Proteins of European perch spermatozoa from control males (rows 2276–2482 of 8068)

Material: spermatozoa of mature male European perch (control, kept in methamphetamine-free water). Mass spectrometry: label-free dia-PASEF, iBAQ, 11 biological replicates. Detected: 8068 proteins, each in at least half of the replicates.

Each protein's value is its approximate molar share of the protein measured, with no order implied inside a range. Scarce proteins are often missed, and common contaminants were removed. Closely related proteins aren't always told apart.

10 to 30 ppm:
gene	protein
ACTR3	Actin-related protein 3
EPR50_G00002500	Deoxyuridine 5-triphosphate nucleotidohydrolase
EPR50_G00007570	Uncharacterized protein
EPR50_G00013390	Inositol 1,4,5-trisphosphate receptor-interacting protein
EPR50_G00019290	LRAT domain-containing protein
EPR50_G00028910	Elongation factor 1-beta
EPR50_G00029610	Carotenoid-cleaving dioxygenase, mitochondrial
EPR50_G00031190	Uncharacterized protein
EPR50_G00039270	H15 domain-containing protein
EPR50_G00039790	AMP deaminase
EPR50_G00040270	FYVE, RhoGEF and PH domain-containing protein 5
EPR50_G00044740	SEC7 domain-containing protein
EPR50_G00053570	Glycine cleavage system P protein
EPR50_G00066230	FXYD domain-containing ion transport regulator
EPR50_G00068170	Derlin
EPR50_G00074890	SLC12A transporter C-terminal domain-containing protein
EPR50_G00081590	Corticotropin-releasing factor domain-containing protein
EPR50_G00090430	DH domain-containing protein
EPR50_G00094710	Carrier domain-containing protein
EPR50_G00110360	histidine--tRNA ligase
EPR50_G00112070	Microtubule-associated tumor suppressor 1 homolog
EPR50_G00114510	C2 domain-containing protein
EPR50_G00127420	TGF-beta family profile domain-containing protein
EPR50_G00136840	Junctional adhesion molecule A
EPR50_G00154300	PH domain-containing protein
EPR50_G00157120	Rho-GAP domain-containing protein
EPR50_G00158790	Thromboxane A2 receptor
EPR50_G00159190	RRM domain-containing protein
EPR50_G00169160	TGF-beta family profile domain-containing protein
EPR50_G00169850	G-protein coupled receptors family 1 profile domain-containing protein
EPR50_G00173370	VLIG-type G domain-containing protein
EPR50_G00173790	Solute carrier family 25 member 46
EPR50_G00176360	hypoxia-inducible factor-proline dioxygenase
EPR50_G00188700	Estrogen receptor
EPR50_G00195270	CHORD domain-containing protein
EPR50_G00196090	Superoxide dismutase copper chaperone
EPR50_G00196970	Netrin 5
EPR50_G00200550	Ankyrin repeat domain-containing protein 9
EPR50_G00209200	BAG family molecular chaperone regulator 5
EPR50_G00224430	2-oxo-4-hydroxy-4-carboxy-5-ureidoimidazoline decarboxylase
EPR50_G00228580	60S ribosomal protein L18a
PFLUV_G00002350	Uncharacterized protein
PFLUV_G00007070	Importin subunit alpha
PFLUV_G00008240	Transcription factor SOX-10
PFLUV_G00016760	GP-PDE domain-containing protein
PFLUV_G00049490	Transmembrane protein 74B
PFLUV_G00051720	Actin-associated protein FAM107A
PFLUV_G00052580	Myb/SANT-like DNA-binding domain-containing protein
PFLUV_G00059790	Arginine-glutamic acid dipeptide repeats protein
PFLUV_G00070220	Small G protein signaling modulator 1-like
PFLUV_G00081190	C2H2-type domain-containing protein
PFLUV_G00090930	Guanylate cyclase
PFLUV_G00093640	Zinc finger protein 609
PFLUV_G00096580	ethanolamine kinase
PFLUV_G00099690	Nuclear receptor subfamily 2 group C member 1
PFLUV_G00109200	RNA helicase
PFLUV_G00110190	Mitochondrial import inner membrane translocase subunit TIM44
PFLUV_G00111140	Uncharacterized protein
PFLUV_G00111390	FYVE and coiled-coil domain-containing protein 1
PFLUV_G00111960	Phospholipid-transporting ATPase
PFLUV_G00116270	MHC class I-like antigen recognition-like domain-containing protein
PFLUV_G00141270	Phosphodiesterase
PFLUV_G00151240	PHD finger protein 14
PFLUV_G00154060	Homeobox domain-containing protein
PFLUV_G00168070	G2/mitotic-specific cyclin-B3
PFLUV_G00169330	Ig-like domain-containing protein
PFLUV_G00172200	non-specific serine/threonine protein kinase
PFLUV_G00176050	Sterol regulatory element-binding protein 1
PFLUV_G00190260	BZIP domain-containing protein
PFLUV_G00191110	Uncharacterized protein
PFLUV_G00201610	protein-serine/threonine phosphatase
PFLUV_G00215110	Akirin-2
PFLUV_G00217300	Collagen alpha-1(XII) chain-like
PFLUV_G00220350	Homeobox domain-containing protein
PFLUV_G00221860	Progesterone immunomodulatory binding factor 1
PFLUV_G00224760	Small ribosomal subunit protein bS6m
PFLUV_G00225390	AAA+ ATPase domain-containing protein
PFLUV_G00228230	Cyclic nucleotide-binding domain-containing protein
PFLUV_G00242930	GH3 domain-containing protein
PFLUV_G00254970	MLLT10 histone lysine methyltransferase DOT1L cofactor
PFLUV_G00258870	N-acetyltransferase domain-containing protein
PFLUV_G00259020	SAM domain-containing protein

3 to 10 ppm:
gene	protein name
EPR50_G00002870	Protein kinase domain-containing protein
EPR50_G00007500	DFDF domain-containing protein
EPR50_G00007780	PiggyBac transposable element-derived protein domain-containing protein
EPR50_G00010260	REST corepressor 3
EPR50_G00014710	Multivesicular body subunit 12A
EPR50_G00016190	RNA-binding protein Luc7-like 2
EPR50_G00016720	Histone PARylation factor 1
EPR50_G00025450	RHD domain-containing protein
EPR50_G00029570	Sorting nexin-19
EPR50_G00050630	RRM domain-containing protein
EPR50_G00051350	Queuosine 5-phosphate N-glycosylase/hydrolase
EPR50_G00061730	Glutamate receptor
EPR50_G00066430	Ig-like domain-containing protein
EPR50_G00066870	SEP domain-containing protein
EPR50_G00067760	tRNA (guanine(10)-N2)-methyltransferase homolog
EPR50_G00073000	Uncharacterized protein
EPR50_G00086810	Troponin I4a
EPR50_G00093680	Angiomotin C-terminal domain-containing protein
EPR50_G00099820	Arf-GAP with coiled-coil, ANK repeat and PH domain-containing protein
EPR50_G00100520	Peroxisomal membrane protein 11C
EPR50_G00101000	Fibronectin type-III domain-containing protein
EPR50_G00109930	Cadherin-related family member 1
EPR50_G00114350	CUE domain-containing protein
EPR50_G00116060	SLAIN motif-containing protein 1
EPR50_G00117530	Uncharacterized protein
EPR50_G00117800	NADH-ubiquinone oxidoreductase 75 kDa subunit, mitochondrial
EPR50_G00127270	Unconventional myosin-IXb
EPR50_G00128720	Hyaluronan/mRNA-binding protein domain-containing protein
EPR50_G00133150	non-specific serine/threonine protein kinase
EPR50_G00134660	Uncharacterized protein
EPR50_G00150400	RRM domain-containing protein
EPR50_G00150580	Chromo domain-containing protein
EPR50_G00154220	Protein FMC1 homolog
EPR50_G00154690	Chondroadherin-like protein
EPR50_G00155340	Pentraxin
EPR50_G00155690	Uncharacterized protein
EPR50_G00161610	Voltage-dependent calcium channel gamma-2 subunit
EPR50_G00164030	Homeobox domain-containing protein
EPR50_G00170500	PLAT domain-containing protein
EPR50_G00176170	Actin binding LIM protein 1a
EPR50_G00180060	Muscarinic acetylcholine receptor
EPR50_G00181650	Gap junction protein
EPR50_G00185830	Cyclin-like domain-containing protein
EPR50_G00187080	POU domain protein
EPR50_G00187960	Cyclic nucleotide-binding domain-containing protein
EPR50_G00190640	Transmembrane protein 214
EPR50_G00197320	Uncharacterized protein
EPR50_G00200200	Actin-binding LIM protein 2
EPR50_G00210830	PEHE domain-containing protein
EPR50_G00214780	Choline/carnitine acyltransferase domain-containing protein
EPR50_G00214900	SAM domain-containing protein
EPR50_G00219190	HTH psq-type domain-containing protein
EPR50_G00227120	HTH La-type RNA-binding domain-containing protein
EPR50_G00233380	Protein kinase domain-containing protein
EPR50_G00241850	Uncharacterized protein
PFLUV_G00005790	Protrudin
PFLUV_G00011740	Low density lipoprotein receptor-related protein associated protein 1
PFLUV_G00013370	Sodium channel and clathrin linker 1
PFLUV_G00014580	FCP1 homology domain-containing protein
PFLUV_G00018760	Flj13639
PFLUV_G00019280	Peptidase M60 domain-containing protein
PFLUV_G00023890	Dual specificity tyrosine-phosphorylation-regulated kinase 1A
PFLUV_G00029920	COP9 signalosome complex subunit 2
PFLUV_G00033240	Genetic suppressor element-like domain-containing protein
PFLUV_G00043820	Collagen alpha-1(VII) chain-like
PFLUV_G00044310	F-actin-capping protein subunit beta
PFLUV_G00046280	Migration and invasion inhibitory protein
PFLUV_G00056980	Amino acid permease/ SLC12A domain-containing protein
PFLUV_G00060740	PRELI domain containing protein 3B
PFLUV_G00064160	Sema domain-containing protein
PFLUV_G00065490	T-box domain-containing protein
PFLUV_G00070340	Transmembrane protein 119
PFLUV_G00072170	Prostaglandin E2 receptor EP4 subtype
PFLUV_G00074050	Ketoreductase domain-containing protein
PFLUV_G00074570	Cytoskeleton-associated protein 2 C-terminal domain-containing protein
PFLUV_G00077910	Formin-binding protein 1-like
PFLUV_G00089170	Rapunzel 5
PFLUV_G00098360	IQ domain-containing protein H
PFLUV_G00102240	Glycosyl transferase CAP10 domain-containing protein
PFLUV_G00112820	Cytochrome P450
PFLUV_G00116190	DUF3504 domain-containing protein
PFLUV_G00120450	Homeobox protein Nkx-2.5
PFLUV_G00123020	Cadherin domain-containing protein
PFLUV_G00124120	Uncharacterized protein
PFLUV_G00124250	Fibronectin type-III domain-containing protein
PFLUV_G00130930	Protein-glutamine gamma-glutamyltransferase K
PFLUV_G00137240	G-patch domain-containing protein
PFLUV_G00137320	Ig-like domain-containing protein
PFLUV_G00147730	Uncharacterized protein
PFLUV_G00165480	PDZ domain-containing protein
PFLUV_G00167130	VPS9 domain-containing protein
PFLUV_G00173980	Sulfurtransferase
PFLUV_G00178210	Myosin tail domain-containing protein
PFLUV_G00179690	Integrin beta
PFLUV_G00180350	3-beta hydroxysteroid dehydrogenase/isomerase domain-containing protein
PFLUV_G00185110	Uncharacterized protein
PFLUV_G00189690	Protein sprouty homolog 4
PFLUV_G00191790	Phosphatidylinositol transfer protein alpha isoform
PFLUV_G00198660	RING-type domain-containing protein
PFLUV_G00199430	LRRNT domain-containing protein
PFLUV_G00199860	Coiled-coil domain-containing protein 106
PFLUV_G00201180	Myeloid-specific peroxidase
PFLUV_G00203160	Hexosyltransferase
PFLUV_G00203670	Dolichyldiphosphatase
PFLUV_G00210510	Calponin-homology (CH) domain-containing protein
PFLUV_G00216890	Cytochrome P450 2K1-like
PFLUV_G00218160	methenyltetrahydrofolate cyclohydrolase
PFLUV_G00218780	Uncharacterized protein
PFLUV_G00222660	Peptidyl-prolyl cis-trans isomerase
PFLUV_G00231470	Testicular haploid expressed gene protein-like
PFLUV_G00236040	Enoyl reductase (ER) domain-containing protein
PFLUV_G00236390	Rho-associated protein kinase
PFLUV_G00240470	Homeobox protein MOX-1
PFLUV_G00243250	von Willebrand factor A domain-containing protein 2
PFLUV_G00243730	Calymmin
PFLUV_G00245310	Abl-interactor homeo-domain homologous domain-containing protein
PFLUV_G00245510	Amino acid transporter transmembrane domain-containing protein
PFLUV_G00253300	WW domain-containing protein
PFLUV_G00255150	Protein-serine/threonine kinase
PFLUV_G00255410	Double-stranded RNA-binding protein Staufen homolog 2
PFLUV_G00256050	Shisa family member 2b
PFLUV_G00259030	Small vasohibin-binding protein
PFLUV_G00268430	C2H2-type domain-containing protein
PFLUV_G00272840	GPR180/TMEM145 transmembrane domain-containing protein
PFLUV_G00278280	DH domain-containing protein